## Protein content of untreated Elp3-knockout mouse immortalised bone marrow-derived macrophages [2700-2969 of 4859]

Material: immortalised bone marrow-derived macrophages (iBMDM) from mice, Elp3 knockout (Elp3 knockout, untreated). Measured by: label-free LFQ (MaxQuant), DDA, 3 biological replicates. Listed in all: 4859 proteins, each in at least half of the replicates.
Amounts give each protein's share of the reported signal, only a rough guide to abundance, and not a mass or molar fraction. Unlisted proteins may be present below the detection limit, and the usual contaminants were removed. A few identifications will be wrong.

Rank,Gene,Protein name,Abundance (ppm),Seen in
2700,Xpo4,Exportin-4,51,3/3
2701,Pphln1,Periphilin-1,51,3/3
2702,Rnf114,E3 ubiquitin-protein ligase RNF114,51,3/3
2703,Milr1,Allergin-1,51,3/3
2704,Cdk2ap2/Cdk2ap1,Cyclin-dependent kinase 2-associated protein 2,51,3/3
2705,Notch2,Neurogenic locus notch homolog protein 2,50,3/3
2706,Dlat,"Dihydrolipoyllysine-residue acetyltransferase component of pyruvate dehydrogenase complex, mitochondrial",50,3/3
2707,Marf1,Meiosis regulator and mRNA stability factor 1,50,3/3
2708,Fn1,Fibronectin,50,3/3
2709,Bsg,Basigin,50,3/3
2710,Pbrm1,Protein polybromo-1,50,3/3
2711,Tnfaip8,Tumor necrosis factor alpha-induced protein 8,50,3/3
2712,Cdk5rap3,CDK5 regulatory subunit-associated protein 3,50,3/3
2713,Lima1,LIM domain and actin-binding protein 1,50,3/3
2714,Ndufb5,"NADH dehydrogenase [ubiquinone] 1 beta subcomplex subunit 5, mitochondrial",50,3/3
2715,Snip1,Smad nuclear-interacting protein 1,50,3/3
2716,Nup35,Nucleoporin NUP35,50,3/3
2717,Pcyt2,Ethanolamine-phosphate cytidylyltransferase,50,3/3
2718,Mid1ip1,Mid1-interacting protein 1,50,3/3
2719,Ecd,Protein ecdysoneless homolog,50,3/3
2720,Mcub,"Calcium uniporter regulatory subunit MCUb, mitochondrial",50,3/3
2721,Nudt13,"NAD(P)H pyrophosphatase NUDT13, mitochondrial",50,3/3
2722,Sugt1,Protein SGT1 homolog,50,3/3
2723,Gak,Cyclin-G-associated kinase,50,3/3
2724,Pik3cg,"Phosphatidylinositol 4,5-bisphosphate 3-kinase catalytic subunit gamma isoform",50,3/3
2725,Fcf1,rRNA-processing protein FCF1 homolog,50,3/3
2726,Pus7l,Pseudouridylate synthase PUS7L,50,3/3
2727,Commd8,COMM domain-containing protein 8,50,3/3
2728,Cenpe,Centromere-associated protein E,50,3/3
2729,Ppp6r2,Serine/threonine-protein phosphatase 6 regulatory subunit 2,50,3/3
2730,Fosl1,Fos-related antigen 1,50,3/3
2731,Irf2bpl,Probable E3 ubiquitin-protein ligase IRF2BPL,50,3/3
2732,Nab2,NGFI-A-binding protein 2,50,3/3
2733,Leng8,Leukocyte receptor cluster member 8 homolog,50,3/3
2734,Spag9,C-Jun-amino-terminal kinase-interacting protein 4,50,3/3
2735,Cd99,CD99 antigen,50,3/3
2736,Wdr91,WD repeat-containing protein 91,50,3/3
2737,Pf4,Platelet factor 4,50,3/3
2738,Gng2,Guanine nucleotide-binding protein G(I)/G(S)/G(O) subunit gamma-2,50,3/3
2739,Pid1,"PTB-containing, cubilin and LRP1-interacting protein",50,3/3
2740,Prmt3,Protein arginine N-methyltransferase 3,50,3/3
2741,Surf4,Surfeit locus protein 4,49,3/3
2742,Apool,MICOS complex subunit Mic27,49,3/3
2743,Ndufa12,NADH dehydrogenase [ubiquinone] 1 alpha subcomplex subunit 12,49,3/3
2744,Spg21,Maspardin,49,3/3
2745,Nit2,Omega-amidase NIT2,49,3/3
2746,Ipo13,Importin-13,49,3/3
2747,Eif4e3,Eukaryotic translation initiation factor 4E type 3,49,3/3
2748,Fam3c,Protein FAM3C,49,3/3
2749,Zwint,Outer kinetochore KNL1 complex subunit ZWINT,49,3/3
2750,Med1,Mediator of RNA polymerase II transcription subunit 1,49,3/3
2751,Rpp30,Ribonuclease P protein subunit p30,49,3/3
2752,Abcd3,ATP-binding cassette sub-family D member 3,49,3/3
2753,Nubp1,Cytosolic Fe-S cluster assembly factor NUBP1,49,3/3
2754,Ehmt2,Histone-lysine N-methyltransferase EHMT2,49,3/3
2755,Gclc,Glutamate--cysteine ligase catalytic subunit,49,3/3
2756,Ttpal,Alpha-tocopherol transfer protein-like,49,3/3
2757,Pacsin2,Protein kinase C and casein kinase substrate in neurons protein 2,49,3/3
2758,Jak1,Tyrosine-protein kinase JAK1,49,3/3
2759,Med28,Mediator of RNA polymerase II transcription subunit 28,49,3/3
2760,Ppip5k2,Inositol hexakisphosphate and diphosphoinositol-pentakisphosphate kinase 2,49,3/3
2761,Cdc23,Cell division cycle protein 23 homolog,49,3/3
2762,Cpne3,Copine-3,49,3/3
2763,Q8C5K5,Uncharacterized protein CXorf38 homolog,49,3/3
2764,Alad,Delta-aminolevulinic acid dehydratase,48,3/3
2765,Iws1,Protein IWS1 homolog,48,3/3
2766,Cfdp1,Craniofacial development protein 1,48,3/3
2767,Hist2h2aa1/H2ac20,Histone H2A type 2-A,48,3/3
2768,Angel2,Protein angel homolog 2,48,3/3
2769,Babam1,BRISC and BRCA1-A complex member 1,48,3/3
2770,Msi2,RNA-binding protein Musashi homolog 2,48,3/3
2771,Cert1,Ceramide transfer protein,48,3/3
2772,Traf6,TNF receptor-associated factor 6,48,3/3
2773,Prrc1,Protein PRRC1,48,3/3
2774,Znf622,Cytoplasmic 60S subunit biogenesis factor ZNF622,48,3/3
2775,Snw1,SNW domain-containing protein 1,48,3/3
2776,Usp8,Ubiquitin carboxyl-terminal hydrolase 8,48,3/3
2777,Phrf1,PHD and RING finger domain-containing protein 1,48,3/3
2778,Hmgb3,High mobility group protein B3,48,3/3
2779,Rfc1,Replication factor C subunit 1,48,3/3
2780,Emc7,Endoplasmic reticulum membrane protein complex subunit 7,48,3/3
2781,Haus5,HAUS augmin-like complex subunit 5,48,3/3
2782,Scyl3,Protein-associating with the carboxyl-terminal domain of ezrin,48,3/3
2783,Skic2,Superkiller complex protein 2,48,3/3
2784,Pdlim2,PDZ and LIM domain protein 2,48,3/3
2785,Stx17,Syntaxin-17,48,3/3
2786,Gripap1,GRIP1-associated protein 1,48,3/3
2787,Ehmt1,Histone-lysine N-methyltransferase EHMT1,48,3/3
2788,Ndufs6,"NADH dehydrogenase [ubiquinone] iron-sulfur protein 6, mitochondrial",48,3/3
2789,Phf14,PHD finger protein 14,48,3/3
2790,Sbds,Ribosome maturation protein SBDS,48,3/3
2791,Magt1,Dolichyl-diphosphooligosaccharide--protein glycosyltransferase subunit MAGT1,48,3/3
2792,Vwa8,von Willebrand factor A domain-containing protein 8,48,3/3
2793,Camk2g,Calcium/calmodulin-dependent protein kinase type II subunit gamma,48,3/3
2794,Ecsit,"Evolutionarily conserved signaling intermediate in Toll pathway, mitochondrial",48,3/3
2795,Tfe3,Transcription factor E3,48,3/3
2796,Dnph1,5-hydroxymethyl-dUMP N-hydrolase,47,3/3
2797,Snx15,Sorting nexin-15,47,3/3
2798,Idh1,Isocitrate dehydrogenase [NADP] cytoplasmic,47,3/3
2799,Nfkb2,Nuclear factor NF-kappa-B p100 subunit,47,3/3
2800,Mettl1,tRNA (guanine-N(7)-)-methyltransferase,47,3/3
2801,Zeb2,Zinc finger E-box-binding homeobox 2,47,3/3
2802,Gsdme,Gasdermin-E,47,3/3
2803,Ubqln2,Ubiquilin-2,47,3/3
2804,Arhgap6,Rho GTPase-activating protein 6,47,3/3
2805,Ciapin1,Anamorsin,47,3/3
2806,Cebpb,CCAAT/enhancer-binding protein beta,47,3/3
2807,Stag2,Cohesin subunit SA-2,47,3/3
2808,Steap3,Metalloreductase STEAP3,47,3/3
2809,Man1b1,"Endoplasmic reticulum mannosyl-oligosaccharide 1,2-alpha-mannosidase",47,3/3
2810,Golga5,Golgin subfamily A member 5,47,3/3
2811,Senp1,Sentrin-specific protease 1,47,3/3
2812,Man2b2,Epididymis-specific alpha-mannosidase,47,3/3
2813,Nelfcd,Negative elongation factor D,47,3/3
2814,Lsm14b,Protein LSM14 homolog B,47,3/3
2815,Timeless,Protein timeless homolog,47,3/3
2816,Oxsm,"3-oxoacyl-[acyl-carrier-protein] synthase, mitochondrial",47,3/3
2817,Uri1,Unconventional prefoldin RPB5 interactor,47,3/3
2818,Nelfb,Negative elongation factor B,47,3/3
2819,Tmub1,Transmembrane and ubiquitin-like domain-containing protein 1,47,3/3
2820,Alg2,"Alpha-1,3/1,6-mannosyltransferase ALG2",46,3/3
2821,Lclat1,Lysocardiolipin acyltransferase 1,46,2/3
2822,Sra1,Steroid receptor RNA activator 1,46,3/3
2823,Acp6,Lysophosphatidic acid phosphatase type 6,46,3/3
2824,Ddx54,ATP-dependent RNA helicase DDX54,46,3/3
2825,Gtf3c1,General transcription factor 3C polypeptide 1,46,3/3
2826,Mrps33,Small ribosomal subunit protein mS33,46,3/3
2827,Aplp2,Amyloid beta precursor like protein 2,46,3/3
2828,Edem3,ER degradation-enhancing alpha-mannosidase-like protein 3,46,3/3
2829,Acap2,"Arf-GAP with coiled-coil, ANK repeat and PH domain-containing protein 2",46,3/3
2830,Bod1l,Biorientation of chromosomes in cell division protein 1-like 1,46,3/3
2831,Trim65,E3 ubiquitin-protein ligase TRIM65,46,3/3
2832,Hdac2,Histone deacetylase 2,46,3/3
2833,Dnajb12,DnaJ homolog subfamily B member 12,46,3/3
2834,Tyw1,S-adenosyl-L-methionine-dependent tRNA 4-demethylwyosine synthase TYW1,46,3/3
2835,Pef1,Peflin,46,3/3
2836,Eif2s3y,"Eukaryotic translation initiation factor 2 subunit 3, Y-linked",46,3/3
2837,Akap1,"A-kinase anchor protein 1, mitochondrial",46,3/3
2838,Kri1,Protein KRI1 homolog,46,3/3
2839,Chmp6,Charged multivesicular body protein 6,46,3/3
2840,Rbbp6,E3 ubiquitin-protein ligase RBBP6,46,3/3
2841,Ube2z,Ubiquitin-conjugating enzyme E2 Z,46,3/3
2842,Mtor,Serine/threonine-protein kinase mTOR,46,3/3
2843,Akap10,"A-kinase anchor protein 10, mitochondrial",46,3/3
2844,Actr10,Actin-related protein 10,46,3/3
2845,Dtx3l,E3 ubiquitin-protein ligase DTX3L,46,3/3
2846,Abhd5,1-acylglycerol-3-phosphate O-acyltransferase ABHD5,46,3/3
2847,Polr2c,DNA-directed RNA polymerase II subunit RPB3,46,3/3
2848,Prps2,Ribose-phosphate pyrophosphokinase 2,46,3/3
2849,Mrpl4,Large ribosomal subunit protein uL4m,46,3/3
2850,Paip1,Polyadenylate-binding protein-interacting protein 1,46,2/3
2851,Gba1,Lysosomal acid glucosylceramidase,45,3/3
2852,RO60,RNA-binding protein Ro60,45,3/3
2853,Taf5,Transcription initiation factor TFIID subunit 5,45,3/3
2854,Letmd1,LETM1 domain-containing protein 1,45,3/3
2855,Smarce1,SWI/SNF-related matrix-associated actin-dependent regulator of chromatin subfamily E member 1,45,3/3
2856,Znf131,Zinc finger protein 131,45,3/3
2857,Ccdc86,Coiled-coil domain-containing protein 86,45,3/3
2858,Cep152,Centrosomal protein of 152 kDa,45,3/3
2859,Arhgap11a,Rho GTPase-activating protein 11A,45,3/3
2860,Isg20l2,Interferon-stimulated 20 kDa exonuclease-like 2,45,3/3
2861,Carm1,Histone-arginine methyltransferase CARM1,45,3/3
2862,Eral1,"GTPase Era, mitochondrial",45,3/3
2863,Trmt1l,tRNA (guanine(27)-N(2))-dimethyltransferase,45,3/3
2864,Gcc1,GRIP and coiled-coil domain-containing protein 1,45,3/3
2865,Irf5,Interferon regulatory factor 5,45,3/3
2866,Tigar,"Fructose-2,6-bisphosphatase TIGAR",45,3/3
2867,Phax,Phosphorylated adapter RNA export protein,45,3/3
2868,Sbno2,Protein strawberry notch homolog 2,45,2/3
2869,Zbtb17,Zinc finger and BTB domain-containing protein 17,45,3/3
2870,Dync1li2,Cytoplasmic dynein 1 light intermediate chain 2,45,3/3
2871,Lemd3,Inner nuclear membrane protein Man1,45,3/3
2872,Rab32,Ras-related protein Rab-32,45,3/3
2873,Mvd,Diphosphomevalonate decarboxylase,45,3/3
2874,Sash3,SAM and SH3 domain-containing protein 3,45,3/3
2875,Mospd2,Motile sperm domain-containing protein 2,45,3/3
2876,Frmd8,FERM domain-containing protein 8,45,3/3
2877,Pole,DNA polymerase epsilon catalytic subunit A,45,3/3
2878,Srprb,Signal recognition particle receptor subunit beta,45,3/3
2879,Ppp4c,Serine/threonine-protein phosphatase 4 catalytic subunit,45,3/3
2880,Gabpa,GA-binding protein alpha chain,45,3/3
2881,Snupn,Snurportin-1,45,3/3
2882,Atp5mf,"ATP synthase F(0) complex subunit f, mitochondrial",45,3/3
2883,Tsg101,Tumor susceptibility gene 101 protein,45,3/3
2884,Cep131,Centrosomal protein of 131 kDa,45,3/3
2885,Deptor,DEP domain-containing mTOR-interacting protein,45,3/3
2886,Tinf2,TERF1-interacting nuclear factor 2,45,3/3
2887,Kras,GTPase KRas,44,3/3
2888,Mettl14,N(6)-adenosine-methyltransferase non-catalytic subunit METTL14,44,3/3
2889,Slc1a5,Neutral amino acid transporter B(0),44,3/3
2890,Crot,Peroxisomal carnitine O-octanoyltransferase,44,3/3
2891,Emg1,Ribosomal RNA small subunit methyltransferase NEP1,44,3/3
2892,Klhl22,Kelch-like protein 22,44,3/3
2893,Ntpcr,Cancer-related nucleoside-triphosphatase homolog,44,3/3
2894,Cbr4,3-oxoacyl-[acyl-carrier-protein] reductase,44,3/3
2895,Nisch,Nischarin,44,3/3
2896,Gatad2b,Transcriptional repressor p66-beta,44,3/3
2897,Gbf1,Golgi-specific brefeldin A-resistance guanine nucleotide exchange factor 1,44,3/3
2898,Paox,Peroxisomal N(1)-acetyl-spermine/spermidine oxidase,44,3/3
2899,Timm17a,Mitochondrial import inner membrane translocase subunit Tim17-A,44,3/3
2900,Mrpl58,Large ribosomal subunit protein mL62,44,3/3
2901,Cd93,Complement component C1q receptor,44,3/3
2902,Shc1,SHC-transforming protein 1,44,3/3
2903,Eps8,Epidermal growth factor receptor kinase substrate 8,44,3/3
2904,Kpna4,Importin subunit alpha-3,44,3/3
2905,Erc1,ELKS/Rab6-interacting/CAST family member 1,44,3/3
2906,Rrm2,Ribonucleoside-diphosphate reductase subunit M2,44,3/3
2907,C1qa,Complement C1q subcomponent subunit A,44,3/3
2908,Zfyve19,Abscission/NoCut checkpoint regulator,44,3/3
2909,C5ar1,C5a anaphylatoxin chemotactic receptor 1,44,3/3
2910,Brca1,Breast cancer type 1 susceptibility protein homolog,44,3/3
2911,Nbn,Nibrin,44,3/3
2912,Aftph,Aftiphilin,44,3/3
2913,Nup85,Nuclear pore complex protein Nup85,44,3/3
2914,Arap3,"Arf-GAP with Rho-GAP domain, ANK repeat and PH domain-containing protein 3",44,3/3
2915,Pcnt,Pericentrin,44,3/3
2916,Ell,RNA polymerase II elongation factor ELL,44,3/3
2917,Poglut1,Protein O-glucosyltransferase 1,44,3/3
2918,Ppt2,Lysosomal thioesterase PPT2,44,3/3
2919,Rab35,Ras-related protein Rab-35,44,3/3
2920,Pgghg,Protein-glucosylgalactosylhydroxylysine glucosidase,44,3/3
2921,Arl6ip4,ADP-ribosylation factor-like protein 6-interacting protein 4,44,3/3
2922,Stx5,Syntaxin-5,44,3/3
2923,Clk3,Dual specificity protein kinase CLK3,44,3/3
2924,Eml2,Echinoderm microtubule-associated protein-like 2,44,3/3
2925,Ube2o,(E3-independent) E2 ubiquitin-conjugating enzyme UBE2O,44,3/3
2926,Rxrb/Rxra,Retinoic acid receptor RXR-beta,44,3/3
2927,Pdk1,"[Pyruvate dehydrogenase (acetyl-transferring)] kinase isozyme 1, mitochondrial",43,3/3
2928,Coro2a,Coronin-2A,43,3/3
2929,Zpr1,Zinc finger protein ZPR1,43,3/3
2930,Nit1,Deaminated glutathione amidase,43,3/3
2931,Camkk2,Calcium/calmodulin-dependent protein kinase kinase 2,43,3/3
2932,Nr2c2ap,Nuclear receptor 2C2-associated protein,43,3/3
2933,Aurkb,Aurora kinase B,43,3/3
2934,Mrpl24,Large ribosomal subunit protein uL24m,43,3/3
2935,Thyn1,Thymocyte nuclear protein 1,43,3/3
2936,Ilkap,Integrin-linked kinase-associated serine/threonine phosphatase 2C,43,3/3
2937,Pom121,Nuclear envelope pore membrane protein POM 121,43,3/3
2938,Vps16,Vacuolar protein sorting-associated protein 16 homolog,43,3/3
2939,Sucla2,"Succinate--CoA ligase [ADP-forming] subunit beta, mitochondrial",43,3/3
2940,Nipbl,Nipped-B-like protein,43,3/3
2941,Jmjd1c,Probable JmjC domain-containing histone demethylation protein 2C,43,3/3
2942,Mbd1,Methyl-CpG-binding domain protein 1,43,3/3
2943,Comt,Catechol O-methyltransferase,43,3/3
2944,Anapc2,Anaphase-promoting complex subunit 2,43,3/3
2945,Fbxw8,F-box/WD repeat-containing protein 8,43,3/3
2946,Tnpo2,Transportin-2,43,3/3
2947,Cdca5,Sororin,43,3/3
2948,Rnf13,E3 ubiquitin-protein ligase RNF13,43,3/3
2949,Ube2q1,Ubiquitin-conjugating enzyme E2 Q1,43,3/3
2950,Vps51,Vacuolar protein sorting-associated protein 51 homolog,43,3/3
2951,Abcc1,Multidrug resistance-associated protein 1,43,3/3
2952,Ddx41,Probable ATP-dependent RNA helicase DDX41,43,3/3
2953,Nherf1,Na(+)/H(+) exchange regulatory cofactor NHE-RF1,43,3/3
2954,Ccdc12,Coiled-coil domain-containing protein 12,43,3/3
2955,Lyset,Lysosomal enzyme trafficking factor,43,3/3
2956,Tmtc3,Protein O-mannosyl-transferase TMTC3,43,3/3
2957,Mrpl33,Large ribosomal subunit protein bL33m,43,3/3
2958,Kif2a,Kinesin-like protein KIF2A,43,3/3
2959,Nhlrc3,NHL repeat-containing protein 3,43,3/3
2960,Rchy1,RING finger and CHY zinc finger domain-containing protein 1,43,3/3
2961,Cnot1,CCR4-NOT transcription complex subunit 1,43,3/3
2962,B4galt7,"Beta-1,4-galactosyltransferase 7",43,3/3
2963,Csnk1a1,Casein kinase I isoform alpha,43,3/3
2964,Saraf,Store-operated calcium entry-associated regulatory factor,43,3/3
2965,Zng1,Zinc-regulated GTPase metalloprotein activator 1,43,3/3
2966,Tceanc2,Transcription elongation factor A N-terminal and central domain-containing protein 2,42,3/3
2967,Dok2,Docking protein 2,42,3/3
2968,Shfl,Shiftless antiviral inhibitor of ribosomal frameshifting protein homolog,42,3/3
2969,Lsm2,U6 snRNA-associated Sm-like protein LSm2,42,3/3